== Polar metabolites in vehicle-treated human REH leukemia cells ==

REH is a human B-cell precursor acute lymphoblastic leukemia line. These cells were cultured in RPMI-1640 with vehicle only, as the untreated reference for a copper-chelation experiment. Polar metabolites were extracted in methanol and measured by targeted HILIC LC-MS.

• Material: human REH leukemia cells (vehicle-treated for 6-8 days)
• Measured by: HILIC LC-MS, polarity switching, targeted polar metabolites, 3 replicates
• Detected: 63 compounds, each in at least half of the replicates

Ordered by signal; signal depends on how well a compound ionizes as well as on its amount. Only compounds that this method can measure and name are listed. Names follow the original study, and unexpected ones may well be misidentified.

1. Glutamine
2. Phosphocreatine
3. Glycerophosphocholine
4. Glutamic acid
5. Arginine
6. Proline
7. Alanine
8. Isoleucine
9. ATP
10. Glutathione
11. Asparagine
12. Leucine
13. Adenine
14. Phosphocholine
15. Methionine
16. Tyrosine
17. Citric acid
18. Serine
19. NAD+
20. Succinic acid
21. S-Adenosylmethionine
22. UTP
23. UDP-GlcNAc
24. Creatine
25. Carnitine
26. Lysine
27. Tryptophan
28. Ornithine
29. CTP
30. GTP
31. AICAR
32. Pyridoxine
33. Sorbitol
34. Nicotinamide
35. Glycerol 3-phosphate
36. Glycine
37. Argininosuccinic acid
38. Guanine
39. Fumaric acid
40. GDP
41. NADPH
42. 5'-Methylthioadenosine
43. Glutathione disulfide
44. CAR 4:0
45. Fructose 1,6-bisphosphate
46. 3-Phosphoglyceric acid; seen in 2 of 3
47. PRPP
48. UDP
49. Saccharopine
50. Sedoheptulose 7-phosphate
51. Ribose 1-phosphate
52. Hexose phosphate
53. Aspartic acid
54. CAR 2:0
55. CDP-choline
56. CDP
57. Phosphoenolpyruvic acid
58. NADP+
59. GMP
60. UMP
61. IMP
62. Dihydroorotic acid
63. CMP

Glutamine, phosphocreatine, glycerophosphocholine, glutamate and arginine are among the strongest signals. Because ionization efficiency differs between compounds, ranks across metabolites are only approximate.